# Cer 18:1;O2/22:0;O

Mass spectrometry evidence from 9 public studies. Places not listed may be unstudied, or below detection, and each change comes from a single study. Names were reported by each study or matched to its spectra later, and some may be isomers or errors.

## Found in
* whole body (Haemonchus contortus)	1 study
* blood plasma (Homo sapiens)	1 study
* HCT116 spheroids (Homo sapiens)	1 study
* HT-29 spheroids (Homo sapiens)	1 study
* brown adipose tissue (Mus musculus)	1 study
* feces (Mus musculus)	1 study
* kidney (Mus musculus)	1 study
* small intestine (Mus musculus)	1 study
* ear skin (Mus musculus)	1 study
* lung (Mus musculus)	1 study
* brain (Mus musculus)	1 study
* blood plasma (Rattus norvegicus)	1 study

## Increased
* Spade vs wild type at 8 weeks [ear skin of mice at 8 weeks of age]: 3.9x (n=4)
* Spade vs wild type at 10 weeks [ear skin of mice at 10 weeks of age]: 6.4x (n=3)

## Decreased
* LPS (5 h) vs vehicle [liver of pregnant mice at gestational day 17]: 1.6x (n=7)